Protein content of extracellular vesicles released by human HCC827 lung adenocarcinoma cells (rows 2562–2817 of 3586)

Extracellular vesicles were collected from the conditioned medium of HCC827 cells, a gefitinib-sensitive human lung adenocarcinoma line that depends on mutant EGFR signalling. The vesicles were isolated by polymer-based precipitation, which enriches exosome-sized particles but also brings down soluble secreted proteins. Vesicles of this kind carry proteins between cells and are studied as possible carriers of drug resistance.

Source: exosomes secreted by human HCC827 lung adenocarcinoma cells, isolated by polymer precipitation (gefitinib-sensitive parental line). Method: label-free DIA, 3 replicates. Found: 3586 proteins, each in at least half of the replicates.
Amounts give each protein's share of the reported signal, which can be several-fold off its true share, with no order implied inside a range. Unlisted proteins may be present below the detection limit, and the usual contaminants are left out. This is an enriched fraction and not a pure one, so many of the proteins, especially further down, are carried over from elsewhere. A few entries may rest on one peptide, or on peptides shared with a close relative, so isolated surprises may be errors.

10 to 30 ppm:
gene	accession	name	usual location
AAGAB	Q6PD74	Alpha- and gamma-adaptin-binding protein p34	cytoplasm and cytosol
ABTB3	A6QL63	Ankyrin repeat- and BTB/POZ domain-containing protein 3	membrane
ACAT1	P24752	Acetyl-CoA acetyltransferase, mitochondrial	mitochondrion
ADAM15	Q13444	Disintegrin and metalloproteinase domain-containing protein 15	endomembrane system and cell junction
ADAM9	Q13443	Disintegrin and metalloproteinase domain-containing protein 9	cell membrane and secreted
ADSS1	Q8N142	Adenylosuccinate synthetase isozyme 1	cytoplasm
AFG3L2	Q9Y4W6	Mitochondrial inner membrane m-AAA protease component AFG3L2	mitochondrion
AGPS	O00116	Alkyldihydroxyacetonephosphate synthase, peroxisomal	peroxisome
AK1	P00568	Adenylate kinase isoenzyme 1	cytoplasm
ALDOB	P05062	Fructose-bisphosphate aldolase B	cytoplasm and cytosol
AMZ2	Q86W34	Archaemetzincin-2	
ANAPC1	Q9H1A4	Anaphase-promoting complex subunit 1	
APMAP	Q9HDC9	Adipocyte plasma membrane-associated protein	membrane
ARG1	P05089	Arginase-1	cytoplasm and cytoplasmic granule
ARHGEF1	Q92888	Rho guanine nucleotide exchange factor 1	cytoplasm and membrane
ARID2	Q68CP9	AT-rich interactive domain-containing protein 2	nucleus
ARIH1	Q9Y4X5	E3 ubiquitin-protein ligase ARIH1	cytoplasm and nucleus
ARL8B	Q9NVJ2	ADP-ribosylation factor-like protein 8B	late endosome membrane and lysosome
ARSK	Q6UWY0	Arylsulfatase K	secreted and lysosome
ASCC3	Q8N3C0	Activating signal cointegrator 1 complex subunit 3	nucleus and cytoplasm
ASPH	Q12797	Aspartyl/asparaginyl beta-hydroxylase	endoplasmic reticulum and sarcoplasmic reticulum membrane
ATP6V1H	Q9UI12	V-type proton ATPase subunit H	cytoplasmic vesicle and clathrin-coated vesicle membrane
BEND5	Q7L4P6	BEN domain-containing protein 5	
BGN	P21810	Biglycan	secreted and extracellular space
BHMT	Q93088	Betaine--homocysteine S-methyltransferase 1	cytoplasm and cytosol
BLOC1S1	P78537	Biogenesis of lysosome-related organelles complex 1 subunit 1	mitochondrion and cytoplasm
BLOC1S6	Q9UL45	Biogenesis of lysosome-related organelles complex 1 subunit 6	cytoplasm and membrane
BMP8B/BMP8A	P34820	Bone morphogenetic protein 8B	secreted
BZW1	Q7L1Q6	eIF5-mimic protein 2	
CAPG	P40121	Macrophage-capping protein	nucleus and cytoplasm
CAPN7	Q9Y6W3	Calpain-7	nucleus
CAV1	Q03135	Caveolin-1	Golgi and cell membrane
CAVIN2	O95810	Caveolae-associated protein 2	cytoplasm and cytosol
CCL28	Q9NRJ3	C-C motif chemokine 28	secreted
CDC20	Q12834	Cell division cycle protein 20 homolog	cytoplasm and cytoskeleton
CDK5	Q00535	Cyclin-dependent kinase 5	cytoplasm and nucleus
CHM	P24386	Rab proteins geranylgeranyltransferase component A 1	cytoplasm and cytosol
CHST11	Q9NPF2	Carbohydrate sulfotransferase 11	Golgi
CIB1	Q99828	Calcium and integrin-binding protein 1	membrane and cell membrane
CKAP5	Q14008	Cytoskeleton-associated protein 5	cytoplasm and cytoskeleton
CNPY2	Q9Y2B0	Protein canopy homolog 2	endoplasmic reticulum
COG5	Q9UP83	Conserved oligomeric Golgi complex subunit 5	cytoplasm and cytosol
COPS7B	Q9H9Q2	COP9 signalosome complex subunit 7b	cytoplasm and nucleus
CPSF7	Q8N684	Cleavage and polyadenylation specificity factor subunit 7	nucleus and cytoplasm
CREBBP	Q92793	CREB-binding protein	cytoplasm and nucleus
CSK	P41240	Tyrosine-protein kinase CSK	cytoplasm and cell membrane
CSNK1G1	Q9HCP0	Casein kinase I isoform gamma-1	cytoplasm
CST6	Q15828	Cystatin-M	secreted
CUTA	O60888	Protein CutA	
DAAM1	Q9Y4D1	Disheveled-associated activator of morphogenesis 1	cytoplasm and cytoskeleton
DCBLD2	Q96PD2	Discoidin, CUB and LCCL domain-containing protein 2	membrane
DCK	P27707	Deoxycytidine kinase	nucleus
DDX19A	Q9NUU7	ATP-dependent RNA helicase DDX19A	cytoplasm and nucleus
DDX39A	O00148	ATP-dependent RNA helicase DDX39A	nucleus and cytoplasm
DHX38	Q92620	Pre-mRNA-splicing factor ATP-dependent RNA helicase PRP16	nucleus
DHX40	Q8IX18	Probable ATP-dependent RNA helicase DHX40	
DHX8	Q14562	ATP-dependent RNA helicase DHX8	nucleus
DIABLO	Q9NR28	Diablo IAP-binding mitochondrial protein	mitochondrion and cytoplasm
DNAJC7	Q99615	DnaJ homolog subfamily C member 7	cytoplasm and nucleus
DNMBP	Q6XZF7	Dynamin-binding protein	cytoplasm and Golgi
DNPH1	O43598	5-hydroxymethyl-dUMP N-hydrolase	cytoplasm and nucleus
DPYD	Q12882	Dihydropyrimidine dehydrogenase [NADP(+)]	cytoplasm
DYNC2H1	Q8NCM8	Cytoplasmic dynein 2 heavy chain 1	cytoplasm and cytoskeleton
EDEM3	Q9BZQ6	ER degradation-enhancing alpha-mannosidase-like protein 3	endoplasmic reticulum
EED	O75530	Polycomb protein EED	nucleus and chromosome
EFR3A	Q14156	Protein EFR3 homolog A	cell membrane and cytoplasm
EHD3	Q9NZN3	EH domain-containing protein 3	recycling endosome membrane and cell membrane
ELMO3	Q96BJ8	Engulfment and cell motility protein 3	cytoplasm
ELP5	Q8TE02	Elongator complex protein 5	nucleus and cytoplasm
ELP6	Q0PNE2	Elongator complex protein 6	cytoplasm and nucleus
EMG1	Q92979	Ribosomal RNA small subunit methyltransferase NEP1	nucleus and nucleolus
EPB41L2	O43491	Band 4.1-like protein 2	cytoplasm and cytoskeleton
EXOC4	Q96A65	Exocyst complex component 4	midbody and midbody ring
EXOSC5	Q9NQT4	Exosome complex component RRP46	nucleus and nucleolus
FAT4	Q6V0I7	Protocadherin Fat 4	membrane
FBXO22	Q8NEZ5	F-box only protein 22	cytoplasm and nucleus
FCGBP	Q9Y6R7	IgGFc-binding protein	secreted
FLOT2	Q14254	Flotillin-2	cell membrane and membrane
FMNL2	Q96PY5	Formin-like protein 2	cytoplasm
FOXK1	P85037	Forkhead box protein K1	nucleus and cytoplasm
FTSJ1	Q9UET6	tRNA (cytidine(32)/guanosine(34)-2'-O)-methyltransferase	cytoplasm and nucleus
GAN	Q9H2C0	Gigaxonin	cytoplasm and cytoskeleton
GCA	P28676	Grancalcin	cytoplasm and cytoplasmic granule membrane
GEMIN4	P57678	Gem-associated protein 4	cytoplasm and nucleus
GIGYF2	Q6Y7W6	GRB10-interacting GYF protein 2	
GNA11	P29992	Guanine nucleotide-binding protein subunit alpha-11	cell membrane and cytoplasm
GOLGA2	Q08379	Golgin subfamily A member 2	Golgi and endoplasmic reticulum
GPCPD1	Q9NPB8	Glycerophosphocholine phosphodiesterase GPCPD1	cytoplasm and cytosol
GPN1	Q9HCN4	GPN-loop GTPase 1	cytoplasm and nucleus
GPN2	Q9H9Y4	GPN-loop GTPase 2	
GSR	P00390	Glutathione reductase, mitochondrial	mitochondrion and cytoplasm
GUK1	Q16774	Guanylate kinase	photoreceptor inner segment and cytoplasm
H3C1/H3-3A/H3-4/…	P68431	Histone H3.1	nucleus and chromosome
HAL	P42357	Histidine ammonia-lyase	
HAUS4	Q9H6D7	HAUS augmin-like complex subunit 4	cytoplasm and cytoskeleton
HGD	Q93099	Homogentisate 1,2-dioxygenase	
HLA-H	P01893	Putative HLA class I histocompatibility antigen, alpha chain H	cell membrane
HOMER1	Q86YM7	Homer protein homolog 1	cytoplasm and postsynaptic density
HSD17B10	Q99714	3-hydroxyacyl-CoA dehydrogenase type-2	mitochondrion
ICOSLG	O75144	ICOS ligand	cell membrane
IGFBP4	P22692	Insulin-like growth factor-binding protein 4	secreted
IL17C	Q9P0M4	Interleukin-17C	secreted
ILK	Q13418	Scaffold protein ILK	cell junction and focal adhesion
INPP1	P49441	Inositol polyphosphate 1-phosphatase	
IRGQ	Q8WZA9	Immunity-related GTPase family Q protein	lysosome and cytoplasmic vesicle
ISG15	P05161	Ubiquitin-like protein ISG15	cytoplasm and secreted
ITGB6	P18564	Integrin beta-6	cell membrane and cell junction
KCTD12	Q96CX2	BTB/POZ domain-containing protein KCTD12	presynaptic cell membrane and postsynaptic cell membrane
KIF2A	O00139	Kinesin-like protein KIF2A	cytoplasm and cytoskeleton
KIF2C	Q99661	Kinesin-like protein KIF2C	cytoplasm and cytoskeleton
KIF3A	Q9Y496	Kinesin-like protein KIF3A	cytoplasm and cytoskeleton
KIFBP	Q96EK5	KIF-binding protein	cytoplasm and cytoskeleton
KITLG	P21583	Kit ligand	cell membrane and cytoplasm
KLC3	Q6P597	Kinesin light chain 3	cytoplasm and cytoskeleton
KLHDC2	Q9Y2U9	Kelch domain-containing protein 2	nucleus
KRAS	P01116	GTPase KRas	cell membrane and endomembrane system
KYNU	Q16719	Kynureninase	cytoplasm and cytosol
LAMTOR1	Q6IAA8	Ragulator complex protein LAMTOR1	lysosome and late endosome membrane
LDAH	Q9H6V9	Lipid droplet-associated hydrolase	lipid droplet and endoplasmic reticulum
LENG8	Q96PV6	Leukocyte receptor cluster member 8	
LGALS3	P17931	Galectin-3	cytoplasm and nucleus
LNPK	Q9C0E8	Endoplasmic reticulum junction formation protein lunapark	endoplasmic reticulum
LONP1	P36776	Lon protease homolog, mitochondrial	mitochondrion
LRRC1	Q9BTT6	Leucine-rich repeat-containing protein 1	cytoplasm and membrane
LSS	P48449	Lanosterol synthase	endoplasmic reticulum
MAPK12	P53778	Mitogen-activated protein kinase 12	cytoplasm and nucleus
MAPKAPK2	P49137	MAP kinase-activated protein kinase 2	cytoplasm and nucleus
MARS2	Q96GW9	Methionine--tRNA ligase, mitochondrial	mitochondrion
MAU2	Q9Y6X3	MAU2 chromatid cohesion factor homolog	nucleus and nucleoplasm
MB21D2	Q8IYB1	Nucleotidyltransferase MB21D2	
MCCC2	Q9HCC0	Methylcrotonoyl-CoA carboxylase beta chain, mitochondrial	mitochondrion
ME1	P48163	NADP-dependent malic enzyme	cytoplasm
MED27	Q6P2C8	Mediator of RNA polymerase II transcription subunit 27	nucleus
METTL1	Q9UBP6	tRNA (guanine-N(7)-)-methyltransferase	nucleus
MFAP4	P55083	Microfibril-associated glycoprotein 4	secreted and extracellular space
MINPP1	Q9UNW1	Multiple inositol polyphosphate phosphatase 1	endoplasmic reticulum and secreted
MIS12	Q9H081	Protein MIS12 homolog	chromosome and centromere
MLLT1	Q03111	Protein ENL	nucleus
MNAT1	P51948	CDK-activating kinase assembly factor MAT1	nucleus
MTOR	P42345	Serine/threonine-protein kinase mTOR	lysosome and endoplasmic reticulum
NAAA	Q02083	N-acylethanolamine-hydrolyzing acid amidase	lysosome and membrane
NDST2	P52849	Bifunctional heparan sulfate N-deacetylase/N-sulfotransferase 2	Golgi
NOC4L	Q9BVI4	Nucleolar complex protein 4 homolog	nucleus and nucleolus
NOTCH2	Q04721	Neurogenic locus notch homolog protein 2	cell membrane and nucleus
NUP188	Q5SRE5	Nucleoporin NUP188	nucleus and nuclear pore complex
OPHN1	O60890	Oligophrenin-1	postsynapse and presynapse
OSBPL2	Q9H1P3	Oxysterol-binding protein-related protein 2	cytoplasm and cytosol
OSBPL3	Q9H4L5	Oxysterol-binding protein-related protein 3	endoplasmic reticulum and cytoplasm
P4HA2	O15460	Prolyl 4-hydroxylase subunit alpha-2	endoplasmic reticulum
PAF1	Q8N7H5	RNA polymerase II-associated factor 1 homolog	nucleus
PAN2	Q504Q3	PAN2-PAN3 deadenylation complex catalytic subunit PAN2	cytoplasm and p-body
PARN	O95453	Poly(A)-specific ribonuclease PARN	nucleus and cytoplasm
PAXBP1	Q9Y5B6	PAX3- and PAX7-binding protein 1	nucleus
PCDHGA11	Q9Y5H2	Protocadherin gamma-A11	cell membrane
PCYOX1	Q9UHG3	Prenylcysteine oxidase 1	lysosome
PDE5A	O76074	cGMP-specific 3',5'-cyclic phosphodiesterase	
PFN2	P35080	Profilin-2	cytoplasm and cytoskeleton
PHB1	P35232	Prohibitin 1	mitochondrion and nucleus
PIP4K2A	P48426	Phosphatidylinositol 5-phosphate 4-kinase type-2 alpha	cell membrane and nucleus
PMPCA	Q10713	Mitochondrial-processing peptidase subunit alpha	mitochondrion
POF1B	Q8WVV4	Protein POF1B	cell junction and tight junction
POLR2D	O15514	DNA-directed RNA polymerase II subunit RPB4	nucleus
POLR2I	P36954	DNA-directed RNA polymerase II subunit RPB9	nucleus and nucleolus
PPP2R3A	Q06190	Serine/threonine-protein phosphatase 2A regulatory subunit B'' subunit alpha	
PPP3R1	P63098	Calcineurin subunit B type 1	cytoplasm and cytosol
PRC1	O43663	Protein regulator of cytokinesis 1	nucleus and cytoplasm
PRPS1	P60891	Ribose-phosphate pyrophosphokinase 1	
PRPSAP1	Q14558	Phosphoribosyl pyrophosphate synthase-associated protein 1	
PRSS22	Q9GZN4	Brain-specific serine protease 4	secreted
PRTFDC1	Q9NRG1	Phosphoribosyltransferase domain-containing protein 1	
PSMG1	O95456	Proteasome assembly chaperone 1	cytoplasm and endoplasmic reticulum
PTGES2	Q9H7Z7	Prostaglandin E synthase 2	Golgi and cytoplasm
PTPRK	Q15262	Receptor-type tyrosine-protein phosphatase kappa	cell junction and adherens junction
PYCR1	P32322	Pyrroline-5-carboxylate reductase 1, mitochondrial	mitochondrion
RAB11FIP1	Q6WKZ4	Rab11 family-interacting protein 1	recycling endosome and cytoplasmic vesicle
RAB31	Q13636	Ras-related protein Rab-31	Golgi and early endosome
RANBP9	Q96S59	Ran-binding protein 9	cytoplasm and nucleus
RBBP4	Q09028	Histone-binding protein RBBP4	nucleus and chromosome
REL	Q04864	Proto-oncogene c-Rel	nucleus
REXO2	Q9Y3B8	Oligoribonuclease, mitochondrial	mitochondrion and cytoplasm
RIC8A	Q9NPQ8	Chaperone Ric-8A	cytoplasm and cell cortex
RIOX1	Q9H6W3	Ribosomal oxygenase 1	nucleus and nucleolus
RMDN3	Q96TC7	Regulator of microtubule dynamics protein 3	mitochondrion and cytoplasm
RNF123	Q5XPI4	E3 ubiquitin-protein ligase RNF123	cytoplasm
RNF20	Q5VTR2	E3 ubiquitin-protein ligase BRE1A	nucleus
RNF31	Q96EP0	E3 ubiquitin-protein ligase RNF31	cytoplasm
RPF2	Q9H7B2	Ribosome production factor 2 homolog	nucleus and nucleolus
RPIA	P49247	Ribose-5-phosphate isomerase	
RPL14	P50914	Large ribosomal subunit protein eL14	cytoplasm
RPP40	O75818	Ribonuclease P protein subunit p40	nucleus and nucleolus
RPRD2	Q5VT52	Regulation of nuclear pre-mRNA domain-containing protein 2	
RPS16	P62249	Small ribosomal subunit protein uS9	cytoplasm and nucleus
RRP12	Q5JTH9	RRP12-like protein	nucleus and nucleolus
RSL1D1	O76021	Ribosomal L1 domain-containing protein 1	nucleus and nucleolus
RTCA	O00442	RNA 3'-terminal phosphate cyclase	nucleus and nucleoplasm
SAMD4A	Q9UPU9	Protein Smaug homolog 1	cytoplasm and cell projection
SERINC5	Q86VE9	Serine incorporator 5	cell membrane and cytoplasm
SERPINB6	P35237	Serpin B6	cytoplasm
SERPINB8	P50452	Serpin B8	cytoplasm
SETD7	Q8WTS6	Histone-lysine N-methyltransferase SETD7	nucleus and chromosome
SF3B5	Q9BWJ5	Splicing factor 3B subunit 5	nucleus
SLC16A3	O15427	Monocarboxylate transporter 4	cell membrane and basolateral cell membrane
SLC2A3/SLC2A14	P11169	Solute carrier family 2, facilitated glucose transporter member 3	cell membrane and perikaryon
SLC7A1	P30825	High affinity cationic amino acid transporter 1	cell membrane
SMC6	Q96SB8	Structural maintenance of chromosomes protein 6	nucleus and chromosome
SMG1	Q96Q15	Serine/threonine-protein kinase SMG1	nucleus and cytoplasm
SMG9	Q9H0W8	Nonsense-mediated mRNA decay factor SMG9	
SPINT1	O43278	Kunitz-type protease inhibitor 1	secreted and cytoplasm
SREK1	Q8WXA9	Splicing regulatory glutamine/lysine-rich protein 1	nucleus
SRPK2	P78362	SRSF protein kinase 2	cytoplasm and nucleus
SRSF10	O75494	Serine/arginine-rich splicing factor 10	nucleus and cytoplasm
STAG1	Q8WVM7	Cohesin subunit SA-1	nucleus and chromosome
STEEP1	Q9H5V9	STING ER exit protein	cytoplasm and endoplasmic reticulum
STMN1	P16949	Stathmin	cytoplasm and cytoskeleton
SUGT1	Q9Y2Z0	Protein SGT1 homolog	cytoplasm and nucleus
SYPL1	Q16563	Synaptophysin-like protein 1	cytoplasmic vesicle membrane and melanosome
TAOK3	Q9H2K8	Serine/threonine-protein kinase TAO3	cytoplasm and cell membrane
TARDBP	Q13148	TAR DNA-binding protein 43	nucleus and cytoplasm
TATDN3	Q17R31	Deoxyribonuclease TATDN3	nucleus
TBC1D1	Q86TI0	TBC1 domain family member 1	nucleus
TBCE	Q15813	Tubulin-specific chaperone E	cytoplasm and cytoskeleton
TBL1X	O60907	F-box-like/WD repeat-containing protein TBL1X	nucleus
TGFB1	P01137	Transforming growth factor beta-1 proprotein	secreted and extracellular space
TIPRL	O75663	TIP41-like protein	cytoplasm
TMEM106B	Q9NUM4	Transmembrane protein 106B	late endosome membrane and lysosome
TMEM59	Q9BXS4	Transmembrane protein 59	late endosome membrane and lysosome
TMLHE	Q9NVH6	Trimethyllysine dioxygenase, mitochondrial	mitochondrion
TOM1	O60784	Target of Myb1 membrane trafficking protein	cytoplasm and endosome membrane
TOR1A	O14656	Torsin-1A	endoplasmic reticulum and nucleus
TRIM33	Q9UPN9	E3 ubiquitin-protein ligase TRIM33	nucleus
TSPAN9	O75954	Tetraspanin-9	membrane
TTMP	Q5BVD1	TPA-induced transmembrane protein	endoplasmic reticulum and cell membrane
TYMP	P19971	Thymidine phosphorylase	
TYMS	P04818	Thymidylate synthase	nucleus and cytoplasm
UBA5	Q9GZZ9	Ubiquitin-like modifier-activating enzyme 5	cytoplasm and nucleus
UBE2C	O00762	Ubiquitin-conjugating enzyme E2 C	
UBE2K	P61086	Ubiquitin-conjugating enzyme E2 K	cytoplasm
UBE2L6	O14933	Ubiquitin/ISG15-conjugating enzyme E2 L6	
UBE2S	Q16763	Ubiquitin-conjugating enzyme E2 S	
UBQLN4	Q9NRR5	Ubiquilin-4	nucleus and cytoplasm
UBR5	O95071	E3 ubiquitin-protein ligase UBR5	nucleus and cytoplasm
UBTD2	Q8WUN7	Ubiquitin domain-containing protein 2	cytoplasm
UQCRC1	P31930	Cytochrome b-c1 complex subunit 1, mitochondrial	mitochondrion
USP11	P51784	Ubiquitin carboxyl-terminal hydrolase 11	nucleus and cytoplasm
UTP18	Q9Y5J1	U3 small nucleolar RNA-associated protein 18 homolog	nucleus and nucleolus
VGF	O15240	Neurosecretory protein VGF	secreted and cytoplasmic vesicle
VPS11	Q9H270	Vacuolar protein sorting-associated protein 11 homolog	endosome and late endosome membrane
VPS35L	Q7Z3J2	VPS35 endosomal protein-sorting factor-like	membrane and endosome
VPS36	Q86VN1	Vacuolar protein-sorting-associated protein 36	cytoplasm and endosome
VPS8	Q8N3P4	Vacuolar protein sorting-associated protein 8 homolog	early endosome
WASHC4	Q2M389	WASH complex subunit 4	early endosome
WDHD1	O75717	WD repeat and HMG-box DNA-binding protein 1	nucleus and nucleoplasm
WDR89	Q96FK6	WD repeat-containing protein 89	
XYLB	O75191	Xylulose kinase	
YBX1	P67809	Y-box-binding protein 1	cytoplasm and nucleus
ZNRD2	O60232	Protein ZNRD2	cytoplasm